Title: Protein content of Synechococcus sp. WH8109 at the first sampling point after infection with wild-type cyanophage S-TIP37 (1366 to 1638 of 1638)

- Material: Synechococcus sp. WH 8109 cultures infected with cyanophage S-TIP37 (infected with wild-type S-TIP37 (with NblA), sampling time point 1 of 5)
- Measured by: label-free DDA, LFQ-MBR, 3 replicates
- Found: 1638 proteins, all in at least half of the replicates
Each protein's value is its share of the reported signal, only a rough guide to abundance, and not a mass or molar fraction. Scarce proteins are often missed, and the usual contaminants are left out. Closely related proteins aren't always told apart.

- tRNA (cytidine/uridine-2'-O-)-methyltransferase TrmJ (trmJ) [W0GVX6] | 23 ppm
- Uncharacterized protein (Syncc8109_1024) [W0GWL9] | 23 ppm
- Putative circadian phase modifier CpmA (Syncc8109_1838) [W0GVK3] | 23 ppm
- DNA-directed DNA polymerase (STIP37_17B) [A0A345AYD5] | 23 ppm
- ABC transporter, ATP binding protein (Syncc8109_0106) [W0GQZ2] | 23 ppm
- N-acetylglucosamine-6-phosphate deacetylase (nagA) [W0GX54] | 23 ppm
- ABC transporter, ATP binding domain, possibly Mn transport (Syncc8109_1023) [W0GT89] | 22 ppm
- DNA replication and repair protein RecF (recF) [W0GRL1] | 22 ppm
- Uncharacterized protein (Syncc8109_2399) [W0H1K1] | 22 ppm
- Calcineurin-like phosphoesterase domain-containing protein (Syncc8109_0619) [W0GS64] | 22 ppm
- Uncharacterized protein (Syncc8109_1128) [W0GY31] | 22 ppm
- Putative UDP-glucose:tetrahydrobiopterin glucosyltransferase (Syncc8109_0643) [W0GVC3] | 22 ppm
- Uncharacterized protein (Syncc8109_1193) [W0GX26] | 22 ppm
- N-acetyltransferase domain-containing protein (Syncc8109_0990) [W0GXQ9] | 22 ppm
- Putative pleiotropic regulatory protein (degT) [W0GVS5] | 22 ppm
- Uncharacterized protein (Syncc8109_1108) [W0GY12] | 22 ppm
- Uncharacterized protein (Syncc8109_2721) [W0GXQ1] | 21 ppm
- Putative phycobilisome linker polypeptide (Syncc8109_1745) [W0GZV7] | 21 ppm
- Uncharacterized protein (Syncc8109_1511) [W0GUG1] | 21 ppm
- CURATED: Nucleotide kinase gp1.7 (gp1.7) [STIP37_GP17] | 21 ppm
- 2-succinyl-5-enolpyruvyl-6-hydroxy-3-cyclohexene-1-carboxylate synthase (menD) [W0GZC4] | 21 ppm
- Uncharacterized protein (Syncc8109_1456) [W0GXT7] | 21 ppm
- Adaptive-response sensory-kinase SasA (sasA) [W0GZD8] | 21 ppm
- Enoyl-CoA hydratase (Syncc8109_1883) [W0H072] | 21 ppm
- Putative ABC transporter (Syncc8109_1239) [W0GTU6] | 21 ppm
- Uncharacterized protein (Syncc8109_0388) [W0GW73] | 20 ppm
- YlxR domain-containing protein (Syncc8109_2167) [W0GW96] | 20 ppm
- DUF218 domain-containing protein (Syncc8109_2498) [W0GX93] | 20 ppm
- Putative high light inducible protein (hli7) [W0GTP8] | 20 ppm
- Bile acid beta-glucosidase (Syncc8109_1822) [W0H040] | 20 ppm
- Deoxyribose-phosphate aldolase (deoC) [W0H0V3] | 20 ppm
- sucrose-phosphate synthase (spsA) [W0H1F9] | 20 ppm, detected in 2 of 3
- TPM domain-containing protein (Syncc8109_1218) [W0GX75] | 20 ppm
- DUF1028 domain-containing protein (Syncc8109_2691) [W0GXL9] | 20 ppm
- Chromophore lyase CpcT/CpeT (cpcT) [W0GRS9] | 20 ppm
- Uncharacterized protein (Syncc8109_0975) [W0GXP3] | 20 ppm
- Uncharacterized protein (STIP37_53) [A0A345AYD1] | 20 ppm
- Transglycosylase SLT domain-containing protein (Syncc8109_0891) [W0GWB9] | 20 ppm
- Glyoxalase-like domain-containing protein (Syncc8109_1392) [W0GU82] | 20 ppm
- Phosphate-binding protein (Syncc8109_0493) [W0GV34] | 20 ppm
- Phospholipid/glycerol acyltransferase (Syncc8109_1175) [W0GTN8] | 20 ppm
- Protein translocase subunit SecD (secD) [W0GUE0] | 20 ppm
- Arginine decarboxylase (cad) [W0GT76] | 19 ppm
- Uncharacterized protein (Syncc8109_0701) [W0GVP5] | 19 ppm
- Glycosyl transferase (Syncc8109_2670) [W0H298] | 19 ppm
- Putative carboxypeptidase (Syncc8109_1449) [W0GYZ6] | 19 ppm
- CURATED: Phycobilisome degradation protein NblA (nblA) [STIP37_NBLA] | 19 ppm
- NADP-dependent oxidoreductase domain-containing protein (Syncc8109_2145) [W0GW74] | 19 ppm
- DUF1830 domain-containing protein (Syncc8109_2674) [W0GXT5] | 19 ppm
- Putative inner membrane protein (yidC) [W0GWT2] | 19 ppm
- Elongator protein 3/MiaB/NifB (Syncc8109_0317) [W0GW17] | 19 ppm
- Proline-tRNA ligase/ class II/ C-terminal domain containing protein (Syncc8109_1133) [W0GY36] | 19 ppm
- Glycosyl hydrolase-like 10 domain-containing protein (Syncc8109_1018) [W0GT85] | 19 ppm
- HNH nuclease (Syncc8109_0350) [W0GRJ6] | 18 ppm
- Uncharacterized protein (Syncc8109_0509) [W0GV46] | 18 ppm
- Histidine-specific methyltransferase SAM-dependent domain-containing protein (Syncc8109_0137) [W0GR19] | 18 ppm
- Putative histone deacetylase/AcuC/AphA family protein (acuC) [W0GXJ9] | 18 ppm
- Uncharacterized protein (Syncc8109_0135) [W0GQU8] | 18 ppm
- DNA repair protein RecO (recO) [W0GW38] | 18 ppm
- NTP pyrophosphohydrolase MazG-like domain-containing protein (Syncc8109_1241) [W0GYH5] | 18 ppm
- Uncharacterized protein (Syncc8109_2630) [W0GXE9] | 18 ppm
- Putative ribosomal-protein-alanine acetyltransferase (rimI) [W0GWQ8] | 18 ppm
- Uncharacterized protein (Syncc8109_1633) [W0GUV3] | 18 ppm
- Cell division protein FtsQ (Syncc8109_1879) [W0GZ21] | 18 ppm
- Molydbenum cofactor biosynthesis protein D (Molybdopterin converting factor small subunit) (moaD) [W0H1B2] | 18 ppm
- hflX [W0GX04] | 18 ppm
- Circularly permuted ATP-grasp type 2 domain-containing protein (Syncc8109_2698) [W0H2G0] | 17 ppm, detected in 2 of 3
- DNA-directed RNA polymerase (STIP37_12) [A0A345AY93] | 17 ppm
- Uncharacterized protein (Syncc8109_0983) [W0GT51] | 17 ppm
- Exodeoxyribonuclease V (Syncc8109_2019) [W0GVN8] | 17 ppm
- Cytochrome c6 (Soluble cytochrome f) (Cytochrome c553) (petJ) [W0GUZ8] | 17 ppm
- Uncharacterized protein (Syncc8109_1382) [W0GU74] | 17 ppm
- Putative DNA mismatch repair protein, mutS fa (Syncc8109_2720) [W0H2E7] | 17 ppm
- Uncharacterized protein (Syncc8109_1796) [W0GVI4] | 16 ppm
- DUF3370 family protein (Syncc8109_1315) [W0GU03] | 16 ppm
- EF-1 guanine nucleotide exchange domain-containing protein (Syncc8109_2076) [W0GW06] | 16 ppm, detected in 2 of 3
- Cytochrome b6 (petB) [W0GRX9] | 16 ppm
- Putative porin (Syncc8109_1039) [W0GXW4] | 16 ppm
- Methyltransferase (Syncc8109_2042) [W0GZG7] | 16 ppm
- Uncharacterized protein (Syncc8109_0930) [W0GT03] | 16 ppm
- Phosphate-starvation-induced PsiE-like protein (Syncc8109_1692) [W0GZQ7] | 16 ppm
- Uncharacterized protein (Syncc8109_1032) [W0GXU8] | 16 ppm
- ASCH domain-containing protein (Syncc8109_0884) [W0GXH1] | 16 ppm
- Uncharacterized protein (STIP37_21) [A0A345AYA2] | 16 ppm
- 5-oxoprolinase (ATP-hydrolyzing) (oplaH) [W0GWM3] | 16 ppm, detected in 2 of 3
- Cytochrome P450 family protein (cypX) [W0GTI3] | 16 ppm
- Glutamyl-Q tRNA(Asp) synthetase (gluQ) [W0GZS9] | 16 ppm
- Uncharacterized protein (Syncc8109_1127) [W0GWW5] | 16 ppm
- CopG-like ribbon-helix-helix domain-containing protein (Syncc8109_2398) [W0GX08] | 16 ppm
- Biotin--acetyl-CoA-carboxylase ligase (Syncc8109_0650) [W0GS96] | 16 ppm
- Putative riboflavin-specific deaminase (Syncc8109_2441) [W0GX43] | 16 ppm
- Putative glycerol dehydrogenase (Syncc8109_1001) [W0GT71] | 15 ppm
- MarR family transcriptional regulator (STIP37_10) [A0A345AY91] | 15 ppm
- Enolase-phosphatase E1 (masA) [W0GRY4] | 15 ppm
- Serine phosphatase (Syncc8109_0013) [W0GV14] | 15 ppm
- Methylthioribose-1-phosphate isomerase (mtnA) [W0GS15] | 15 ppm
- DNA ligase (ATP) (Syncc8109_1206) [W0GYA9] | 15 ppm
- YchJ-like middle NTF2-like domain-containing protein (Syncc8109_2263) [W0H1C8] | 15 ppm
- Anthranilate synthase (Syncc8109_2666) [W0GXI3] | 15 ppm
- NADP-dependent oxidoreductase domain-containing protein (Syncc8109_0427) [W0GRS0] | 15 ppm
- Uncharacterized protein (Syncc8109_1543) [W0GY13] | 15 ppm
- Lipid-A-disaccharide synthase (Syncc8109_2464) [W0GWZ0] | 15 ppm
- Glycosyltransferase 2-like domain-containing protein (Syncc8109_1715) [W0GZR5] | 15 ppm
- UPF0284 protein Syncc8109_0658 (Syncc8109_0658) [W0GVD2] | 15 ppm
- Fe2OG dioxygenase domain-containing protein (Syncc8109_2636) [W0H134] | 15 ppm
- Uncharacterized protein (Syncc8109_1125) [W0GY40] | 15 ppm
- Creatininase (Syncc8109_1977) [W0H0F3] | 14 ppm
- Type-4 uracil-DNA glycosylase (Syncc8109_1391) [W0GYW2] | 14 ppm
- NAD(P) transhydrogenase subunit beta (pntB) [W0GVT0] | 14 ppm
- Coenzyme Q-binding protein COQ10 START domain-containing protein (Syncc8109_2011) [W0H0L4] | 14 ppm
- Uncharacterized protein (Syncc8109_1744) [W0GVG0] | 14 ppm
- Cytidine deaminase (Syncc8109_0721) [W0GX27] | 14 ppm
- DUF2237 domain-containing protein (Syncc8109_1307) [W0GYN4] | 13 ppm, detected in 2 of 3
- Uncharacterized protein (Syncc8109_0575) [W0GS52] | 13 ppm
- Acetyltransferase (Syncc8109_2731) [W0GXR2] | 13 ppm
- Uncharacterized protein (Syncc8109_0853) [W0GXE0] | 13 ppm
- Glycosyl transferase, WecB/TagA/CpsF family (rffM) [W0GR52] | 13 ppm
- Putative glycosyltransferase (rfaG) [W0GVW3] | 13 ppm
- Uncharacterized protein (Syncc8109_1066) [W0GTC6] | 13 ppm
- Putative alpha mannosidase (Syncc8109_0260) [W0GVW6] | 13 ppm
- Glucosylglycerol 3-phosphatase (stpA) [W0GXI7] | 13 ppm
- Lysine decarboxylase family (Syncc8109_1101) [W0GTG1] | 13 ppm
- Precorrin-6X reductase (Syncc8109_0756) [W0GX57] | 13 ppm
- Uncharacterized protein (STIP37_51) [A0A345AYC9] | 13 ppm
- Photosystem II protein D1 (psbA2) [D0CL47] | 12 ppm
- FAD-binding PCMH-type domain-containing protein (Syncc8109_0874) [W0GXG1] | 12 ppm
- Uncharacterized protein (Syncc8109_1826) [W0GYX2] | 12 ppm
- Phytoene dehydrogenase related enzyme (Syncc8109_0394) [W0GRK4] | 12 ppm
- Uncharacterized protein (Syncc8109_0159) [W0GR38] | 12 ppm
- Tetratricopeptide repeat family protein (Syncc8109_0041) [W0GQT5] | 12 ppm
- Uncharacterized protein (Syncc8109_1540) [W0GZ88] | 12 ppm
- Uncharacterized protein (Syncc8109_1169) [W0GY75] | 12 ppm
- Cell death suppressor protein Lls1-like protein (Syncc8109_0898) [W0GSX6] | 12 ppm
- Ribosomal RNA small subunit methyltransferase E (Syncc8109_1035) [W0GT98] | 12 ppm
- Thioredoxin-like protein TxlA (txlA) [W0GVW5] | 12 ppm
- Putative glycosyltransferase (Syncc8109_0065) [W0GQN3] | 12 ppm
- Putative Pex protein (pex) [W0GRR4] | 12 ppm
- Uncharacterized protein (Syncc8109_0483) [W0GV25] | 12 ppm
- Neck protein (STIP37_52) [A0A345AYD0] | 12 ppm
- tRNA uridine(34) hydroxylase (trhO) [W0GXS1] | 12 ppm
- Sulfatase-modifying factor enzyme domain-containing protein (Syncc8109_0138) [W0GU62] | 11 ppm
- Uncharacterized protein (Syncc8109_0579) [W0GWM8] | 11 ppm
- Chlorophyll a/b binding light harvesting protein PcbD (pcbD) [W0GTA2] | 11 ppm
- Ferredoxin (2Fe-2S) (petF3) [W0GSN7] | 11 ppm
- Uncharacterized protein (Syncc8109_0887) [W0GXG2] | 11 ppm
- SAM-dependent methyltransferase (Syncc8109_0832) [W0GSR1] | 11 ppm
- DEAD/DEAH box helicase-like protein (Syncc8109_1205) [W0GTR9] | 11 ppm
- Cob(I)alamin adenosyltransferase (Syncc8109_0270) [W0GVX4] | 11 ppm
- Uncharacterized protein (Syncc8109_1432) [W0GZ01] | 11 ppm
- Phosphoesterase (Syncc8109_0620) [W0GWR6] | 11 ppm
- Stearoyl-CoA 9-desaturase (desC) [W0GXM7] | 11 ppm
- RNA polymerase sigma factor (Syncc8109_2734) [W0GXZ5] | 11 ppm
- acylphosphatase (Syncc8109_2016) [W0H0L9] | 11 ppm
- Undecaprenyl-phosphate galactosephosphotransferase (Syncc8109_1891) [W0H0A9] | 10 ppm
- DUF3007 family protein (Syncc8109_1699) [W0GZP8] | 10 ppm
- Polysaccharide pyruvyl transferase domain-containing protein (Syncc8109_1251) [W0GYI4] | 10 ppm
- histidine kinase (phoR) [W0GXS8] | 9.9 ppm
- Syncc8109_2354 [W0H0B8] | 9.9 ppm
- Uncharacterized protein (Syncc8109_1019) [W0GWL4] | 9.9 ppm
- Uncharacterized protein (Syncc8109_1893) [W0H080] | 9.7 ppm
- Putative inner membrane protein (Syncc8109_1422) [W0GYZ0] | 9.7 ppm
- CO2 hydration protein (chpX) [W0H0F7] | 9.6 ppm
- DUF309 domain-containing protein (Syncc8109_1446) [W0GXT1] | 9.5 ppm
- Phage integrase family protein (Syncc8109_0477) [W0GRW9] | 9.5 ppm
- Gamma-glutamyltransferase (Syncc8109_1074) [W0GTD7] | 9.5 ppm
- Uncharacterized protein (Syncc8109_1773) [W0H005] | 9.5 ppm
- Putative photosystem II oxygen-evolving complex 23K protein PsbP (psbP) [W0GXR6] | 9.5 ppm
- Bifunctional NAD(P)H-hydrate repair enzyme (nnrD) [W0GYZ7] | 9.5 ppm
- Uncharacterized protein (STIP37_22) [A0A345AYA3] | 9.4 ppm
- Glycosyl transferase family 1 domain-containing protein (Syncc8109_0175) [W0GUC3] | 9.4 ppm
- Cobalt-precorrin-5B C(1)-methyltransferase (cbiD) [W0GVB2] | 9.3 ppm, detected in 2 of 3
- LD-carboxypeptidase family protein (Syncc8109_0825) [W0GW62] | 9.3 ppm
- Syncc8109_1717 [W0GYI9] | 9.2 ppm
- Phospholipid/glycerol acyltransferase (Syncc8109_0969) [W0GWH5] | 9.1 ppm
- Metal dependent phosphohydrolase (Syncc8109_2025) [W0GZF3] | 9.1 ppm
- Uncharacterized protein (Syncc8109_0584) [W0GWN2] | 9.1 ppm
- Uncharacterized protein (Syncc8109_1813) [W0GVJ2] | 9 ppm
- Sugar and nucleotide-binding domains containing protein (Syncc8109_0167) [W0GQZ5] | 9 ppm
- DUF3747 domain-containing protein (Syncc8109_2575) [W0GX92] | 8.9 ppm
- Aminoglycoside phosphotransferase domain-containing protein (Syncc8109_0893) [W0GSX1] | 8.8 ppm
- Putative oxidoreductase, aldo/keto reductase family (Syncc8109_0660) [W0GSA5] | 8.7 ppm
- CNNM transmembrane domain-containing protein (Syncc8109_0230) [W0GR91] | 8.6 ppm
- 3-hydroxyisobutyrate dehydrogenase (Syncc8109_2569) [W0H204] | 8.5 ppm
- Uncharacterized protein (Syncc8109_1084) [W0GTE9] | 8.4 ppm, detected in 2 of 3
- Nif11 domain-containing protein (Syncc8109_2291) [W0GWK2] | 8.3 ppm
- Biotin/lipoate A/B protein ligase family (Syncc8109_1969) [W0GZA4] | 8.2 ppm
- Exopolyphosphatase (gppA) [W0GWX7] | 8.2 ppm
- Nif11 domain-containing protein (Syncc8109_1676) [W0GYE2] | 8.2 ppm
- D-alanyl-D-alanine carboxypeptidase/D-alanyl-D-alanine-endopeptidase (dacB) [W0GXE1] | 8.1 ppm
- Uncharacterized protein (Syncc8109_0571) [W0GV73] | 8.1 ppm
- WW domain-containing protein (Syncc8109_1361) [W0GYT5] | 8.1 ppm, detected in 2 of 3
- Thioredoxin domain-containing protein (Syncc8109_1211) [W0GYC3] | 8.1 ppm
- Putative pseudouridine synthase (Syncc8109_2537) [W0H202] | 8 ppm
- LptC-related/ lipopolysaccharide assembly protein (Syncc8109_1329) [W0GXH5] | 8 ppm
- Glycosyl transferase (Syncc8109_1216) [W0GYC6] | 8 ppm
- Exodeoxyribonuclease 7 large subunit (xseA) [W0H0H7] | 7.9 ppm
- Pyridoxal-dependent decarboxylase family protein (Syncc8109_1471) [W0GXV2] | 7.9 ppm
- Syncc8109_1534 [W0GUL0] | 7.7 ppm
- Vitamin K epoxide reductase (Syncc8109_0557) [W0GWK0] | 7.6 ppm
- Serine aminopeptidase S33 domain-containing protein (Syncc8109_2072) [W0H0N9] | 7.5 ppm
- Serine/threonine protein kinase (Syncc8109_0139) [W0GVA1] | 7.4 ppm
- Putative small heat shock protein (Syncc8109_2605) [W0GXC5] | 7.4 ppm, detected in 2 of 3
- Twin-arginine translocation pathway signal (Syncc8109_0131) [W0GVH4] | 7.4 ppm
- BioF2-like acetyltransferase domain-containing protein (Syncc8109_2440) [W0H1R1] | 7.1 ppm
- Uncharacterized protein (Syncc8109_1161) [W0GY68] | 6.9 ppm
- Uncharacterized protein (Syncc8109_2315) [W0H083] | 6.9 ppm
- Putative sulfate transporter (Syncc8109_0875) [W0GSV1] | 6.8 ppm
- GIY-YIG nuclease family protein (Syncc8109_2194) [W0GZU2] | 6.5 ppm
- Photosystem I assembly protein Ycf4 (Syncc8109_1788) [W0GYT8] | 6.4 ppm
- Amine oxidase domain-containing protein (Syncc8109_1998) [W0GVN0] | 6.3 ppm
- Periplasmic binding protein (Syncc8109_1982) [W0H0F9] | 6.3 ppm
- Beta-carotene hydroxylase (crtR) [W0GRE1] | 6 ppm
- Thymidylate synthase (Syncc8109_2388) [W0GX00] | 6 ppm, detected in 2 of 3
- Lipoprotein (Syncc8109_2352) [W0H1G2] | 5.9 ppm
- mdlB [W0GW92] | 5.9 ppm
- DUF3143 domain-containing protein (Syncc8109_2142) [W0GVZ8] | 5.8 ppm, detected in 2 of 3
- Heat-inducible transcription repressor HrcA (hrcA) [W0H1Z2] | 5.8 ppm
- Uncharacterized protein (Syncc8109_1143) [W0GY45] | 5.7 ppm
- Tail tubular protein B (STIP37_34) [A0A345AYB4] | 5.5 ppm
- ABC transporter, likely sugar solute binding protein (Syncc8109_1255) [W0GXB1] | 5.5 ppm
- Two component transcriptional regulator, LuxR family (Syncc8109_2192) [W0H0Z6] | 5.4 ppm
- Putative ferric uptake regulator, FUR family (fur) [W0GXJ1] | 5.4 ppm
- Endonuclease III (nth) [W0GTN3] | 5.3 ppm
- Carbohydrate kinase, FGGY family (Syncc8109_0498) [W0GRY6] | 5.3 ppm, detected in 2 of 3
- Glutathione S-transferase domain protein (Syncc8109_0991) [W0GT62] | 5.2 ppm, detected in 2 of 3
- Uncharacterized protein (Syncc8109_2079) [W0GZJ7] | 5.1 ppm
- Peptidase M50 domain-containing protein (Syncc8109_1970) [W0H0H9] | 5.1 ppm, detected in 2 of 3
- Uncharacterized protein (Syncc8109_1054) [W0GXX6] | 5 ppm
- Acireductone dioxygenase (mtnD) [W0H0S5] | 4.9 ppm
- DUF1611 domain-containing protein (Syncc8109_1874) [W0GZ16] | 4.9 ppm, detected in 2 of 3
- L,D-TPase catalytic domain-containing protein (Syncc8109_1684) [W0GZN0] | 4.9 ppm, detected in 2 of 3
- Uncharacterized protein (Syncc8109_1650) [W0GUV1] | 4.8 ppm, detected in 2 of 3
- beta-fructofuranosidase (invA) [W0GS08] | 4.8 ppm, detected in 2 of 3
- Uncharacterized protein (Syncc8109_1767) [W0GYR6] | 4.8 ppm
- O-succinylbenzoate--CoA ligase (Syncc8109_2546) [W0H0U5] | 4.7 ppm, detected in 2 of 3
- Thioredoxin domain-containing protein (Syncc8109_0207) [W0GR75] | 4.6 ppm
- Cofactor assembly of complex C subunit B (Syncc8109_1330) [W0GYQ4] | 4.6 ppm
- Uncharacterized protein (Syncc8109_1669) [W0GZL5] | 4.5 ppm
- Heme chaperone HemW (hemN) [W0GZ26] | 4.5 ppm, detected in 2 of 3
- Putative transcriptional regulator, ArsR family (arsR) [W0GXC4] | 4.4 ppm
- Uncharacterized protein (Syncc8109_2647) [W0H2B2] | 4.4 ppm, detected in 2 of 3
- DUF1230 family protein (Syncc8109_0867) [W0GSU1] | 4.3 ppm
- Putative 3-methyladenine DNA glycosylase (Syncc8109_0292) [W0GRE4] | 4.3 ppm, detected in 2 of 3
- FolC bifunctional protein (folC) [W0GZ10] | 4.3 ppm
- Glycosyl transferase, family 2 (Syncc8109_0345) [W0GUR2] | 4.2 ppm, detected in 2 of 3
- Putative transcripton factor (Syncc8109_1215) [W0GTT6] | 4 ppm
- Dolichyl-phosphate-mannose-protein mannosyltransferase (Syncc8109_2477) [W0GX72] | 4 ppm, detected in 2 of 3
- DUF2949 domain-containing protein (Syncc8109_0850) [W0GW83] | 3.9 ppm, detected in 2 of 3
- Rad3-related DNA helicase (Syncc8109_0392) [W0GUV2] | 3.8 ppm, detected in 2 of 3
- Molybdopterin-guanine dinucleotide biosynthesis protein A (mobA) [W0H2G5] | 3.8 ppm, detected in 2 of 3
- ROK family sugar kinase (Syncc8109_1665) [W0GUW5] | 3.7 ppm
- DUF1651 domain-containing protein (Syncc8109_1076) [W0GTD6] | 3.7 ppm, detected in 2 of 3
- MEKHLA domain-containing protein (Syncc8109_2603) [W0GXL1] | 3.7 ppm, detected in 2 of 3
- DUF1818 domain-containing protein (Syncc8109_2239) [W0GWF6] | 3.6 ppm, detected in 2 of 3
- High light inducible protein (hli) [A0A345AYA7] | 3.6 ppm
- CopG-like ribbon-helix-helix domain-containing protein (Syncc8109_1417) [W0GYY5] | 3.6 ppm
- Uncharacterized protein (Syncc8109_2316) [W0H1H1] | 3.6 ppm, detected in 2 of 3
- Exodeoxyribonuclease V, gamma subunit (recC) [W0GWH8] | 3.5 ppm, detected in 2 of 3
- Putative amidase enhancer (Syncc8109_0064) [W0GV56] | 3.5 ppm, detected in 2 of 3
- Chromophore lyase CpcS/CpeS (Syncc8109_1085) [W0GY00] | 3.4 ppm, detected in 2 of 3
- Lipoprotein (Syncc8109_1522) [W0GXZ3] | 3.3 ppm, detected in 2 of 3
- Small GTP-binding protein domain protein (Syncc8109_2259) [W0GWI5] | 3.2 ppm, detected in 2 of 3
- Holliday junction branch migration complex subunit RuvA (ruvA) [W0GZ89] | 3.1 ppm, detected in 2 of 3
- Peptidoglycan glycosyltransferase (Syncc8109_0055) [W0GQM3] | 3 ppm
- Glycerol dehydrogenase (Syncc8109_2185) [W0H126] | 2.9 ppm, detected in 2 of 3
- Tol biopolymer transporter periplasmic protein (Syncc8109_2351) [W0GWX1] | 2.9 ppm, detected in 2 of 3
- Stage II sporulation protein D-like protein (Syncc8109_2225) [W0GW82] | 2.7 ppm, detected in 2 of 3
- Uncharacterized protein (Syncc8109_1598) [W0GUR9] | 2.2 ppm, detected in 2 of 3
- Glycosyltransferase RgtA/B/C/D-like domain-containing protein (Syncc8109_2475) [W0H0N2] | 1.7 ppm, detected in 2 of 3
- UvrABC system protein B (uvrB) [W0GQQ4] | 1.6 ppm, detected in 2 of 3
- CNNM transmembrane domain-containing protein (Syncc8109_2258) [W0H1A9] | 1.4 ppm
- DUF393 domain-containing protein (Syncc8109_1156) [W0GY63] | 0.89 ppm, detected in 2 of 3
- DUF3067 domain-containing protein (Syncc8109_0688) [W0GSF8] | 0.77 ppm, detected in 2 of 3